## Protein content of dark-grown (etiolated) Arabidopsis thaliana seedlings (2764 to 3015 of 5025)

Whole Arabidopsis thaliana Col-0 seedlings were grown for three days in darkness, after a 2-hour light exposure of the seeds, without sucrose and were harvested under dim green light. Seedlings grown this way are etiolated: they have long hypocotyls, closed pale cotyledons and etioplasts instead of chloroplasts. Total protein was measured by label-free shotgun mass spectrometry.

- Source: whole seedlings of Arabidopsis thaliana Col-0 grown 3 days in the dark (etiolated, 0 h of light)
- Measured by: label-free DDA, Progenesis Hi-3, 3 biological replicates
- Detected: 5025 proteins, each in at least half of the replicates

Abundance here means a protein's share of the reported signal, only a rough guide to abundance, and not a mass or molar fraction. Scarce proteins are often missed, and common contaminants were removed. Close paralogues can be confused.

rank	gene	accession	description	amount (ppm)
2764	4CL2	Q9S725	4-coumarate--CoA ligase 2	32
2765	XCP2	Q9LM66	Cysteine protease XCP2	32
2766	FAD7/FAD3	P46310	sn-2 acyl-lipid omega-3 desaturase (ferredoxin), chloroplastic	32
2767	PFK7/PFK3	Q9C5J7	ATP-dependent 6-phosphofructokinase 7	32
2768	AT3G18035.1	AT3G18035.1		32
2769	XTH25	Q38907	Probable xyloglucan endotransglucosylase/hydrolase protein 25	32
2770	FAD-OXR/At5g44360	Q9SUC6	Berberine bridge enzyme-like 22	32
2771	At3g15180	AT3G15180	ARM repeat superfamily protein	31
2772	PCS1/PCS2	Q9S7Z3	Glutathione gamma-glutamylcysteinyltransferase 1	31
2773	TIC100	Q8LPR8	Protein TIC 100	31
2774	PERK1/PERK3	Q9LV48	Proline-rich receptor-like protein kinase PERK1	31
2775	At5g19150	Q94AF2	ATP-dependent (S)-NAD(P)H-hydrate dehydratase	31
2776	AT3G61990.1	AT3G61990.1		31
2777	At2g37500	Q9ZUR7	Arginine biosynthesis bifunctional protein ArgJ, chloroplastic	31
2778	AT4G36600.1	AT4G36600.1		31
2779	At1g66250	Q9C7U5	Glucan endo-1,3-beta-glucosidase 2	31
2780	RDL3	Q9LXW3	Probable cysteine protease RDL3	31
2781	FKBP16-1	Q944B0	Peptidyl-prolyl cis-trans isomerase FKBP16-1, chloroplastic	31
2782	At1g71250	Q9FVV1	GDSL esterase/lipase At1g71250	31
2783	rps2	P56797	Small ribosomal subunit protein uS2c	31
2784	At3g51330	AT3G51330	Eukaryotic aspartyl protease family protein	31
2785	PTAC10	F4JF21	Protein PLASTID TRANSCRIPTIONALLY ACTIVE 10	31
2786	SLD1	Q9ZRP7	Delta(8)-fatty-acid desaturase 1	31
2787	At4g38890	Q9T0J6	tRNA-dihydrouridine(47) synthase [NAD(P)(+)]-like	31
2788	CYP18-1	Q9LPC7	Peptidyl-prolyl cis-trans isomerase CYP18-1	31
2789	At2g35810	AT2G35810	Ureidoglycolate hydrolase	31
2790	NPSN12	Q9LNH6	Novel plant SNARE 12	31
2791	At3g58600	AT3G58600	Adaptin ear-binding coat-associated protein 1 NECAP-1	31
2792	ABH1	Q9SIU2	Nuclear cap-binding protein subunit 1	31
2793	NCBP	Q9FK59	Eukaryotic translation initiation factor NCBP	31
2794	SYNC3	Q9SSK1	Asparagine--tRNA ligase, cytoplasmic 3	31
2795	PHOT2	P93025	Phototropin-2	31
2796	ERDJ2A	Q0WT48	DnaJ protein ERDJ2A	31
2797	APS2	Q43870	ATP sulfurylase 2	31
2798	At3g05500	Q9MA63	REF/SRPP-like protein At3g05500	31
2799	At4g35360	AT4G35360	Pantothenate kinase	31
2800	UGT74D1	Q9SKC5	UDP-glycosyltransferase 74D1	31
2801	SMD1B	Q9SY09	Small nuclear ribonucleoprotein SmD1b	31
2802	ILL4	O04373	IAA-amino acid hydrolase ILR1-like 4	31
2803	NOP5-2	Q9MAB3	Probable nucleolar protein 5-2	31
2804	GATA	Q9LI77	Glutamyl-tRNA(Gln) amidotransferase subunit A, chloroplastic/mitochondrial	31
2805	ALY3	Q94EH8	THO complex subunit 4C	31
2806	AT1G54090.1	AT1G54090.1		30
2807	At1g09160	O80492	Probable protein phosphatase 2C 5	30
2808	At5g46230	AT5G46230	Uncharacterized protein At5g46230	30
2809	At4g39970	Q680K2	Haloacid dehalogenase-like hydrolase domain-containing protein At4g39970	30
2810	SAL3	Q8GY63	Probable 3'(2'),5'-bisphosphate nucleotidase 3	30
2811	PAP2	Q9LMG7	Probable inactive purple acid phosphatase 2	30
2812	GAT1	Q9SEU7	Thioredoxin M3, chloroplastic	30
2813	MES2	O80476	Methylesterase 2	30
2814	CML42	Q9SVG9	Calcium-binding protein CML42	30
2815	At5g45490	Q9FHI7	Probable disease resistance protein At5g45490	30
2816	PUB1	Q9LF41	Probable ubiquitin conjugation factor E4	30
2817	BGAL2	Q9LFA6	Beta-galactosidase 2	30
2818	At5g03345	Q2HIM5	Membrane magnesium transporter	30
2819	PP2AA3	Q38951	Serine/threonine-protein phosphatase 2A 65 kDa regulatory subunit A gamma isoform	30
2820	OVA4	Q8RXE9	Tryptophan--tRNA ligase, chloroplastic/mitochondrial	30
2821	RNU1	Q42404	U1 small nuclear ribonucleoprotein 70 kDa	30
2822	At4g38690	AT4G38690	(thale cress) hypothetical protein	30
2823	GRXS14	Q84Y95	Monothiol glutaredoxin-S14, chloroplastic	30
2824	CPK5	Q38871	Calcium-dependent protein kinase 5	30
2825	EREL1	F4JTJ2	PX domain-containing protein EREL1	30
2826	DRG1	Q9LQK0	Developmentally-regulated G-protein 1	30
2827	RPS23B	P49201	Small ribosomal subunit protein uS12y	30
2828	rps8	P56801	Small ribosomal subunit protein uS8c	30
2829	At1g16810	AT1G16810	(thale cress) hypothetical protein	30
2830	At1g70570	AT1G70570	Anthranilate phosphoribosyltransferase	30
2831	RPL13D	Q9FF90	Large ribosomal subunit protein eL13x	30
2832	UBP1C	Q9LJH8	Oligouridylate-binding protein 1C	30
2833	AT2S1	P15457	2S seed storage protein 1	29
2834	At4g33500	Q93V88	Probable protein phosphatase 2C 62	29
2835	IF3-4	Q94B52	Translation initiation factor IF3-4, chloroplastic	29
2836	At5g09390	AT5G09390	OCRE domain-containing protein	29
2837	At1g26160	AT1G26160	5'-deoxynucleotidase	29
2838	AGD12	Q9FVJ3	ADP-ribosylation factor GTPase-activating protein AGD12	29
2839	PVA22	B9DHD7	Vesicle-associated protein 2-2	29
2840	ACA9	Q9LU41	Calcium-transporting ATPase 9, plasma membrane-type	29
2841	AT5G05480.1	AT5G05480.1		29
2842	DRG3	Q9SVA6	Developmentally-regulated G-protein 3	29
2843	At1g60770	O22714	Large ribosomal subunit protein mL101 (rPPR4)	29
2844	PPD3	Q9S720	PsbP domain-containing protein 3, chloroplastic	29
2845	PAE12	Q9SFF6	Pectin acetylesterase 12	29
2846	PRP8A/PRP8B	Q9SSD2	Pre-mRNA-processing-splicing factor 8A	29
2847	At2g14835	AT2G14835	Expressed protein	29
2848	TL20.3	Q8H1Q1	Thylakoid lumenal protein TL20.3, chloroplastic	29
2849	At1g64760	Q6NKW9	Glucan endo-1,3-beta-glucosidase 8	29
2850	At1g09490	AT1G09490	NAD-dependent epimerase/dehydratase domain-containing protein	29
2851	PSBR	P27202	Photosystem II 10 kDa polypeptide, chloroplastic	29
2852	AT1G65540.1	AT1G65540.1		29
2853	DOT2	Q9LFE0	SART-1 family protein DOT2	29
2854	ANN3	Q9SE45	Annexin D3	29
2855	AT4G10750.1	AT4G10750.1		29
2856	PER42	Q9SB81	Peroxidase 42	29
2857	At4g26965	AT4G26965	NADH dehydrogenase [ubiquinone] 1 alpha subcomplex subunit 12	29
2858	At3g50370	AT3G50370	Uncharacterized protein	29
2859	BSL1	Q8L7U5	Serine/threonine-protein phosphatase BSL1	29
2860	PME25	Q94CB1	Probable pectinesterase/pectinesterase inhibitor 25	29
2861	DLD	Q94AX4	D-lactate dehydrogenase [cytochrome], mitochondrial	29
2862	At1g29980	AT1G29980	Uncharacterized protein T1P2.9	28
2863	At5g42770	AT5G42770	(thale cress) hypothetical protein	28
2864	At3g15980	Q8L828	Coatomer subunit beta'-3	28
2865	AT3G23640.1	AT3G23640.1		28
2866	FTSH4	O80983	ATP-dependent zinc metalloprotease FTSH 4, mitochondrial	28
2867	CHLD	Q9SJE1	Magnesium-chelatase subunit ChlD, chloroplastic	28
2868	UPF2	F4IUX6	Regulator of nonsense transcripts UPF2	28
2869	At3g21140	AT3G21140	Pyridoxamine 5'-phosphate oxidase family protein	28
2870	At1g60000	AT1G60000	AT1G60000 protein	28
2871	At5g19680	Q84WJ9	Protein phosphatase 1 regulatory inhibitor subunit PPP1R7 homolog	28
2872	At5g20060	AT5G20060	Alpha/beta-Hydrolases superfamily protein	28
2873	At1g21440	AT1G21440	At1g21440	28
2874	At3g14920	AT3G14920	Peptide N-acetyl-beta-D-glucosaminyl asparaginase amidase A N-terminal domain-containing protein	28
2875	STP4	Q39228	Sugar transport protein 4	28
2876	SYT1	Q9SKR2	Synaptotagmin-1	28
2877	PP2A5	O04951	Serine/threonine-protein phosphatase PP2A-5 catalytic subunit	28
2878	RKL1	Q9LP77	Probable inactive receptor kinase At1g48480	28
2879	At5g25070	AT5G25070	Neurofilament light protein	28
2880	At5g35170	Q8VYL1	Adenylate kinase 5, chloroplastic	28
2881	RPT4B	Q9MAK9	26S proteasome regulatory subunit S10B homolog B	28
2882	At5g51840	AT5G51840	RAB6-interacting golgin	28
2883	WDL3	Q84WL6	Protein WVD2-like 3	28
2884	ELIP2	Q94K66	Early light-induced protein 2, chloroplastic	28
2885	At4g08280	AT4G08280	Glutaredoxin-like protein	28
2886	XDH1/XDH2	Q8GUQ8	Xanthine dehydrogenase 1	28
2887	ABCF3	Q8H0V6	ABC transporter F family member 3	28
2888	At5g51220	AT5G51220	Uncharacterized protein At5g51220	28
2889	At5g52580	AT5G52580	TBC1 domain family member 15	28
2890	XTH7	Q8LER3	Probable xyloglucan endotransglucosylase/hydrolase protein 7	28
2891	RDL2	Q9LT77	Probable cysteine protease RDL2	28
2892	PUR2	P52420	Phosphoribosylamine--glycine ligase, chloroplastic	28
2893	GAPCP2	Q5E924	Glyceraldehyde-3-phosphate dehydrogenase GAPCP2, chloroplastic	28
2894	CLPB1/CLPB2	P42730	Chaperone protein ClpB1	28
2895	MEE14	Q9XIM0	CCG-binding protein 1	28
2896	CHY1	Q9LKJ1	3-hydroxyisobutyryl-CoA hydrolase 1	28
2897	PER36	Q9SD46	Peroxidase 36	28
2898	PAP10	Q9SIV9	Purple acid phosphatase 10	28
2899	GSTT1/GSTT2/GSTT3	Q9ZRT5	Glutathione S-transferase T1	28
2900	At4g16260	Q8VZJ2	Probable glucan endo-1,3-beta-glucosidase At4g16260	28
2901	At5g02590	AT5G02590	Tetratricopeptide repeat (TPR)-like superfamily protein	28
2902	At1g23440	AT1G23440	(thale cress) hypothetical protein	28
2903	BRR2A/BRR2B	Q9SYP1	DExH-box ATP-dependent RNA helicase DExH12	28
2904	VCR	Q9LTT9	Varicose-related protein	28
2905	LTL1	Q9M8Y5	GDSL esterase/lipase LTL1	28
2906	CYP37	P82869	Peptidyl-prolyl cis-trans isomerase CYP37, chloroplastic	28
2907	GDPD5/GDPD6	Q9C907	Glycerophosphodiester phosphodiesterase GDPD5	28
2908	HAG2	Q9FJT8	Histone acetyltransferase type B catalytic subunit	27
2909	At4g35850	Q8VYR5	Pentatricopeptide repeat-containing protein At4g35850, mitochondrial	27
2910	At5g61240	AT5G61240	Cf-5 disease resistance protein-like	27
2911	UGT89C1	Q9LNE6	Flavonol 7-O-rhamnosyltransferase	27
2912	MSI1	O22467	Histone-binding protein MSI1	27
2913	At5g01210	AT5G01210	AT5g01210/F7J8_190	27
2914	At4g15640	AT4G15640	Adenylyl cyclase	27
2915	SSL5	Q9CAZ7	Protein STRICTOSIDINE SYNTHASE-LIKE 5	27
2916	At1g28680	AT1G28680	(thale cress) hypothetical protein	27
2917	RGLG1	Q9SS90	E3 ubiquitin-protein ligase RGLG1	27
2918	FAAH	Q7XJJ7	Fatty acid amide hydrolase	27
2919	RPL19C	P49693	Large ribosomal subunit protein eL19y	27
2920	EML1/EML2	Q9C7C4	Protein EMSY-LIKE 1	27
2921	ASE2/ASE3	Q9STG9	Amidophosphoribosyltransferase 2, chloroplastic	27
2922	At5g11900	AT5G11900	Translation machinery-associated protein 22	27
2923	OVA7	Q8RWT8	Serine--tRNA ligase, chloroplastic/mitochondrial	27
2924	At5g23250	Q8LAD2	Succinate--CoA ligase [ADP-forming] subunit alpha-2, mitochondrial	27
2925	HPCA1/At2g39360/At5g37450/…	Q8GZ99	Leucine-rich repeat receptor protein kinase HPCA1	27
2926	AT5G42150.1	AT5G42150.1		27
2927	PHB6	Q9SIL6	Prohibitin-6, mitochondrial	27
2928	CDKA-1	P24100	Cyclin-dependent kinase A-1	27
2929	GC1	Q8S8N9	Golgin candidate 1	27
2930	LIP2	Q9SXP7	Octanoyltransferase LIP2, mitochondrial	27
2931	LRR1	Q9FPJ5	Leucine-rich repeat protein 1	27
2932	PUMY	Q84K35	Pseudouridine-5'-phosphate glycosidase	27
2933	At5g64460	Q9FGF0	Phosphoglycerate mutase-like protein 1	27
2934	STR2	Q24JL3	Thiosulfate/3-mercaptopyruvate sulfurtransferase 2	27
2935	LRR-RLK/PBL4/PBL18/…	C0LGN2	Probable leucine-rich repeat receptor-like serine/threonine-protein kinase At3g14840	27
2936	PPT1	Q8RXN3	Phosphoenolpyruvate/phosphate translocator 1, chloroplastic	27
2937	BGLU26	O64883	Beta-glucosidase 26, peroxisomal	27
2938	At5g67130	Q93XX5	PI-PLC X domain-containing protein At5g67130	27
2939	AAO2	Q7G192	Indole-3-acetaldehyde oxidase	26
2940	At4g17560	Q8W463	Large ribosomal subunit protein bL19cz	26
2941	At2g38580	AT2G38580	Mitochondrial ATP synthase D chain-related protein	26
2942	At3g13510	AT3G13510	(thale cress) hypothetical protein	26
2943	At1g29025	AT1G29025	Calcium-binding EF-hand family protein	26
2944	RABA5C/RABA5B	P28187	Ras-related protein RABA5c	26
2945	AT4G17720.1	AT4G17720.1		26
2946	XTH19	Q9M0D1	Xyloglucan endotransglucosylase/hydrolase protein 19	26
2947	BIM2	Q9CAA4	Transcription factor BIM2	26
2948	At5g20200	AT5G20200	Nucleoporin-like protein	26
2949	MTN1	Q9T0I8	5'-methylthioadenosine nucleosidase	26
2950	At1g80500	AT1G80500	Trafficking protein particle complex subunit 2	26
2951	At1g59600	AT1G59600	ZCW7	26
2952	JAL36	Q9LIF8	Jacalin-related lectin 36	26
2953	At3g56290	AT3G56290	GATA-type transcription activator N-terminal domain-containing protein	26
2954	At1g06070	AT1G06070	BZIP domain-containing protein	26
2955	At5g66720	Q9LVQ8	Probable protein phosphatase 2C 80	26
2956	TBL37	O22960	Protein trichome birefringence-like 37	26
2957	FTSZ2-1	O82533	Cell division protein FtsZ homolog 2-1, chloroplastic	26
2958	CESA1	O48946	Cellulose synthase A catalytic subunit 1 [UDP-forming]	26
2959	At4g02340	AT4G02340	soluble epoxide hydrolase	26
2960	FIS1A	Q9M1J1	Mitochondrial fission 1 protein A	26
2961	CRY2	Q96524	Cryptochrome-2	26
2962	At3g27570	AT3G27570	AT3g27570/MMJ24_12	26
2963	ACLA-3	O80526	ATP-citrate synthase alpha chain protein 3	26
2964	RABE1E	Q9SF91	Ras-related protein RABE1e	26
2965	AAE5/AAE8/AAE6	Q9FFE6	Probable acyl-activating enzyme 5, peroxisomal	26
2966	NCA1	Q9M2V1	Protein NCA1	26
2967	GAUT1	Q9LE59	Polygalacturonate 4-alpha-galacturonosyltransferase	26
2968	At3g01590	AT3G01590	glucose-6-phosphate 1-epimerase	26
2969	PICBP	A0A1P8BH59	Calmodulin binding protein PICBP	26
2970	TCP22	Q9C7G4	Transcription factor TCP22	26
2971	At5g49980	Q9LTX2	Transport inhibitor response 1-like protein	26
2972	SCAMP4	Q9C6X2	Secretory carrier-associated membrane protein 4	26
2973	IPK2b	Q9FLT2	Inositol polyphosphate multikinase beta	26
2974	EDD1	Q8L785	Glycine--tRNA ligase, chloroplastic/mitochondrial 2	26
2975	CLPC2	Q9SXJ7	Chaperone protein ClpC2, chloroplastic	26
2976	GDPD2	Q9FLM1	Glycerophosphodiester phosphodiesterase GDPD2	26
2977	At2g16860	AT2G16860	Pre-mRNA-splicing factor SYF2	26
2978	PIN3	Q9S7Z8	Auxin efflux carrier component 3	26
2979	CYT1	O22287	Mannose-1-phosphate guanylyltransferase 1	26
2980	CRR6	O82258	Protein CHLORORESPIRATORY REDUCTION 6, chloroplastic	26
2981	At3g18230	AT3G18230	Uncharacterized protein At3g18230	26
2982	CPK1	Q06850	Calcium-dependent protein kinase 1	26
2983	CSLE1	Q8VZK9	Cellulose synthase-like protein E1	26
2984	U2AF65B	Q8L716	Splicing factor U2af large subunit B	25
2985	At5g22120	AT5G22120	Uncharacterized protein At5g22120	25
2986	At5g67490	AT5G67490	Succinate dehydrogenase assembly factor 4, mitochondrial	25
2987	CPK9/CPK19	Q38868	Calcium-dependent protein kinase 9	25
2988	EMB514	Q8L557	Protein EMBRYO DEFECTIVE 514	25
2989	UGD1	Q9FZE1	UDP-glucose 6-dehydrogenase 1	25
2990	At1g07990	AT1G07990	Uncharacterized protein At1g07990	25
2991	PPH1	P49599	Protein phosphatase 2C 57	25
2992	RPL15	P25873	Large ribosomal subunit protein uL15c	25
2993	HISN1A	Q9S762	ATP phosphoribosyltransferase 1, chloroplastic	25
2994	CHMP1B	Q9SSM4	ESCRT-related protein CHMP1B	25
2995	PUX9	Q4V3D3	Plant UBX domain-containing protein 9	25
2996	EULS3	Q945P1	Ricin B-like lectin EULS3	25
2997	ALB3	Q8LBP4	Inner membrane protein ALBINO3, chloroplastic	25
2998	UGE4	Q9C7W7	UDP-glucose 4-epimerase 4	25
2999	At1g80030	AT1G80030	AT1G80030 protein	25
3000	GLX2-4	Q8LDW8	Probable hydroxyacylglutathione hydrolase 2, chloroplastic	25
3001	At1g55840	AT1G55840	At1g55840/F14J16_2	25
3002	STR18	Q9FKW8	Thiosulfate sulfurtransferase 18	25
3003	At1g04850	AT1G04850	UBA domain-containing protein	25
3004	CHS	P13114	Chalcone synthase	25
3005	RZ1C	Q8RWN5	Glycine-rich RNA-binding protein RZ1C	25
3006	FAR1	Q39152	Fatty acyl-CoA reductase 1	25
3007	VSR1	P93026	Vacuolar-sorting receptor 1	25
3008	TPC1	Q94KI8	Two pore calcium channel protein 1	25
3009	SR34	O22315	Serine/arginine-rich-splicing factor SR34	25
3010	At3g55605	AT3G55605	At3g55605	25
3011	QS	Q9FGS4	Quinolinate synthase, chloroplastic	25
3012	At5g23400	AT5G23400	(thale cress) hypothetical protein	25
3013	At2g35605	AT2G35605	(thale cress) hypothetical protein	25
3014	ACA4	O22218	Calcium-transporting ATPase 4, plasma membrane-type	25
3015	At2g37400	AT2G37400	Uncharacterized protein	25